== Mus musculus Htatsf1 17S U2 SnRNP complex component HTATSF1 (entries 1 to 171 of 343) ==

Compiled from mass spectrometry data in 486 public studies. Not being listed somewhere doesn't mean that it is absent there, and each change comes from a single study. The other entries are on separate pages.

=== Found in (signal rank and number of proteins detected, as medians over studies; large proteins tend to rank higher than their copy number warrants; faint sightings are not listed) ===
forebrain excitatory neurons: no. 450 of 4700 (1 study)
MH22a cells: no. 550 of 6300 (1 study)
renal proximal tubule cells: no. 320 of 2000 (1 study)
ML-1 cells: no. 640 of 7000 (1 study)
embryo head: no. 740 of 7400 (1 study)
activated CD4+ T cells: no. 600 of 4600 (2 studies, 530 to 660)
mini-oocytes: no. 830 of 6000 (1 study)
B cells: no. 850 of 6000 (3 studies, 750 to 1800)
neural retina: no. 870 of 6200 (2 studies, 750 to 980)
lymph node T cells: no. 940 of 7000 (1 study)
spermatocytes: no. 980 of 7000 (1 study)
colon epithelium (Mus musculus with Citrobacter rodentium): no. 930 of 6300 (1 study)
naive CD4+ T cells: no. 830 of 4200 (2 studies, 620 to 1000)
activated splenocytes: no. 930 of 5000 (1 study)
rod photoreceptors: no. 440 of 1100 (1 study)
spinal cord stem cell cultures: no. 960 of 4900 (1 study)
cortical neurons (Mus musculus with West Nile virus): no. 950 of 4800 (1 study)
posterior presomitic mesoderm: no. 1200 of 7400 (1 study)
anterior presomitic mesoderm: no. 1200 of 7500 (1 study)
KPK cells: no. 880 of 3700 (1 study)
oocytes: no. 1000 of 4700 (2 studies, 900 to 1100)
N9 microglia: no. 1200 of 6300 (1 study)
somites: no. 1300 of 7500 (1 study)
T cells: no. 1200 of 6100 (3 studies, 1100 to 2400)
B16-F10 cells: no. 1300 of 7400 (1 study)
forebrain: no. 1300 of 7600 (1 study)
midbrain: no. 1100 of 5100 (1 study)
spermatogonia: no. 1200 of 5900 (2 studies)
KP-1 cells: no. 960 of 3600 (1 study)
E0771 cells: no. 1300 of 6000 (1 study)
retina: no. 910 of 3000 (16 studies, middle half 800 to 1100)
cortical astrocytes: no. 1400 of 6500 (1 study)
NSC-34 cells: no. 1400 of 6300 (1 study)
blood basophils: no. 1100 of 3700 (1 study)
diaphragm: no. 1400 of 6100 (1 study)
spleen B cells: no. 1400 of 5900 (2 studies)
cultured hippocampal neurons: no. 1300 of 4400 (1 study)
cone photoreceptors: no. 660 of 1100 (1 study)
colon epithelial cells: no. 1500 of 5800 (4 studies, 1100 to 3100)
Th2 cells: no. 1700 of 7200 (2 studies, 1100 to 2400)
naive CD8+ T cells: no. 1400 of 4700 (2 studies, 1300 to 1500)
cortical neurons: no. 1600 of 5800 (6 studies, 720 to 3700)
B16 cells: no. 1600 of 5600 (1 study)
neural progenitor cells: no. 1400 of 4600 (2 studies, 1300 to 1500)
bone marrow inflammatory monocytes: no. 1700 of 6700 (1 study)
testis: no. 1600 of 5500 (8 studies, middle half 1200 to 1800)
preMegE bone marrow progenitors: no. 1400 of 4200 (1 study)
induced regulatory T cells: no. 1300 of 3800 (1 study)
CD4+ T cells: no. 1800 of 6600 (8 studies, middle half 980 to 2200)
hepatocytes: no. 1800 of 6600 (3 studies, 990 to 2000)
lens: no. 1300 of 3200 (1 study)
intestinal crypts: no. 1400 of 4100 (1 study)
glomeruli: no. 2300 of 9700 (1 study)
kidney glomerulus: no. 2200 of 8800 (1 study)
skin fibroblasts: no. 1700 of 5400 (1 study)
MIN6 cells: no. 2100 of 8300 (1 study)
spleen T cells: no. 1300 of 3300 (1 study)
NCU10K cells: no. 1400 of 3600 (1 study)
blood progenitor cells: no. 2100 of 8300 (1 study)
ovary: no. 2000 of 6900 (2 studies, 1900 to 2100)
marginal zone B cells: no. 1700 of 4900 (1 study)
splenic marginal zone B cells: no. 1700 of 4900 (1 study)
bone marrow pro/pre-B cells: no. 1600 of 4200 (1 study)
CD8+ T cells: no. 2000 of 6500 (14 studies, middle half 1800 to 2200)
thymus: no. 2200 of 7900 (2 studies, 1500 to 2800)
hematopoietic stem cells: no. 1700 of 5100 (2 studies, 960 to 2500)
microglia: no. 1900 of 6000 (9 studies, middle half 1800 to 2200)
liver sinusoidal endothelial cells: no. 2000 of 6500 (1 study)
preCFU-E bone marrow progenitors: no. 1600 of 4400 (1 study)
fibroblasts: no. 2000 of 6400 (2 studies, 1700 to 2300)
muscle stem cells: no. 1900 of 5900 (2 studies, 1100 to 2700)
thalamus: no. 2400 of 8800 (1 study)
Pfa1 embryonic fibroblasts: no. 1300 of 2800 (1 study)
pluripotent stem cells: no. 2100 of 7000 (1 study)
embryonic cerebral cortex: no. 2000 of 6200 (2 studies, 1600 to 2400)
neocortex: no. 1800 of 5100 (1 study)
inhibitory forebrain neurons: no. 1600 of 3800 (1 study)
muscle-tendon junction: no. 1500 of 3400 (1 study)
lineage-negative bone marrow cells: no. 1700 of 4000 (1 study)
gonadal adipose tissue: no. 2100 of 6400 (1 study)
head: no. 2000 of 5800 (1 study)
neuroblastoma tumor: no. 2400 of 8200 (2 studies, 2300 to 2500)
heart left ventricle: no. 1800 of 4600 (4 studies, 1400 to 2900)
small intestine: no. 2100 of 6000 (2 studies, 1200 to 3000)
neural stem cells: no. 1700 of 4000 (3 studies, 1700 to 2200)
cardiac outflow tract: no. 2200 of 6200 (1 study)
Ba/F3 cells: no. 2100 of 5300 (2 studies, 1900 to 2200)
LLC cells: no. 2100 of 5500 (1 study)
large intestine: no. 2400 of 7300 (1 study)
cerebellum: no. 2200 of 6000 (7 studies, 1400 to 3300)
brain endothelial cells: no. 2000 of 4900 (4 studies, 320 to 2800)
CLU177 cells: no. 1800 of 4100 (1 study)
γδT17 cells: no. 2200 of 6100 (1 study)
olfactory bulb: no. 2100 of 5200 (2 studies, 1000 to 3100)
mIMCD-3 cells: no. 2000 of 4700 (1 study)
activated B cells: no. 2600 of 7800 (2 studies, 2200 to 2900)
muscle: no. 1700 of 3500 (1 study)
immortalized bone marrow-derived macrophages: no. 2100 of 5100 (3 studies, 1100 to 2700)
cortical GFP-negative cells: no. 1800 of 3900 (2 studies, 1700 to 2000)
spinal cord macrophages: no. 2700 of 8400 (1 study)
leukemia stem cells: no. 2300 of 6100 (2 studies, 1500 to 3100)
adipose tissue: no. 2400 of 6500 (1 study)
cytotoxic T cells: no. 2400 of 6600 (5 studies, 1700 to 2600)
cortical cultures (Mus musculus with Human alphaherpesvirus 1): no. 1900 of 4100 (1 study)
abscess interface (Mus musculus with Staphylococcus aureus): no. 1400 of 2200 (1 study)
embryonic fibroblasts: no. 2400 of 6400 (20 studies, middle half 1700 to 3400)
AML cells: no. 2300 of 5600 (1 study)
intestine: no. 2400 of 6000 (4 studies, 1200 to 3500)
mesangial cells: no. 1800 of 3500 (1 study)
dorsal root ganglion: no. 2700 of 7900 (3 studies, 2400 to 2800)
tibialis anterior muscle: no. 1700 of 3000 (1 study)
nucleus pulposus: no. 2000 of 4300 (1 study)
prefrontal cortex: no. 2300 of 5600 (2 studies, 1500 to 3200)
tenocytes: no. 2500 of 6200 (1 study)
MPC3 cells: no. 1600 of 2500 (1 study)
AML12 cells: no. 2400 of 5800 (2 studies)
full-grown oocytes: no. 1900 of 3800 (2 studies, 1600 to 2300)
J774A.1 cells: no. 2400 of 5900 (1 study)
round spermatids: no. 2600 of 7000 (1 study)
mast cells: no. 2600 of 6600 (1 study)
pancreas: no. 2700 of 7000 (3 studies, 1200 to 3400)
CGR8 cells: no. 2500 of 6000 (1 study)
striatum: no. 2600 of 6500 (5 studies, 1000 to 4000)
NIH-3T3 cells: no. 2400 of 5700 (5 studies, 1500 to 4100)
GT1-7 cells: no. 2000 of 3700 (1 study)
stomach: no. 2800 of 7700 (3 studies, 2600 to 3700)
glomerulus: no. 2500 of 6100 (3 studies, 1400 to 2800)
liver: no. 2400 of 5700 (47 studies, middle half 2100 to 3300)
dentate gyrus granule cell layer: no. 2000 of 3700 (1 study)
cortical cultures: no. 2100 of 4200 (1 study)
natural killer cells: no. 2200 of 4600 (2 studies, 1400 to 3000)
jejunum: no. 2400 of 5400 (3 studies, 2000 to 3000)
femur: no. 2600 of 6200 (1 study)
macrophages: no. 2400 of 5500 (2 studies, 2300 to 2600)
lung: no. 2600 of 6300 (14 studies, middle half 2300 to 3200)
spleen: no. 3000 of 7800 (8 studies, middle half 2600 to 3300)
pre-B cells: no. 1800 of 3000 (2 studies, 1500 to 2100)
embryonic stem cells: no. 2400 of 5100 (22 studies, middle half 1800 to 2700)
primary neurons: no. 3200 of 9200 (1 study)
visceral adipose tissue: no. 3200 of 8700 (1 study)
kidney: no. 2600 of 5900 (14 studies, middle half 2200 to 2900)
brain: no. 2600 of 6000 (26 studies, middle half 2200 to 3200)
blastocyst: no. 2300 of 4400 (3 studies, 1600 to 2600)
paw skin: no. 2900 of 6900 (2 studies, 2800 to 3000)
bone marrow neutrophils: no. 2200 of 4000 (3 studies, 1800 to 2300)
MutuDC cells: no. 2800 of 6400 (1 study)
spinal cord neural stem cells: no. 2600 of 5400 (1 study)
glomerular endothelial cells: no. 2200 of 4000 (1 study)
tendon: no. 2100 of 3600 (1 study)
pelvis: no. 2700 of 6100 (1 study)
colon: no. 3300 of 8800 (3 studies, 1300 to 4400)
bone marrow: no. 3100 of 7600 (2 studies, 2500 to 3700)
pancreatic epithelial cells: no. 2600 of 5400 (1 study)
primary myoblasts: no. 2500 of 5000 (2 studies, 1700 to 3300)
skeletal muscle: no. 2200 of 3700 (6 studies, 1300 to 3500)
epididymal white adipose tissue: no. 2800 of 6200 (3 studies, 2400 to 3200)
cerebral cortex: no. 2900 of 6600 (9 studies, middle half 2300 to 3100)
peritoneal exudate cells: no. 2500 of 4700 (1 study)
peritoneal mast cells: no. 2500 of 4700 (1 study)
subcutaneous adipose tissue: no. 3400 of 8700 (1 study)
iKras PDAC cells: no. 2600 of 5100 (1 study)
Pfa1 cells: no. 2300 of 4100 (1 study)
lung tumor: no. 2600 of 5000 (2 studies, 2000 to 3100)
bone marrow-derived macrophages: no. 2900 of 6300 (5 studies, 1800 to 3800)
sciatic nerve: no. 3100 of 7000 (3 studies, 3100 to 3200)
gastrocnemius muscle: no. 2500 of 4700 (2 studies, 1600 to 3500)
hippocampal neurons: no. 3200 of 7300 (2 studies, 2700 to 3700)
osteoclasts: no. 2200 of 3500 (1 study)
heart: no. 2600 of 4700 (14 studies, middle half 1900 to 3000)
RAW264.7 cells: no. 2700 of 5100 (4 studies, 840 to 3000)
forearm bone: no. 3000 of 6400 (1 study)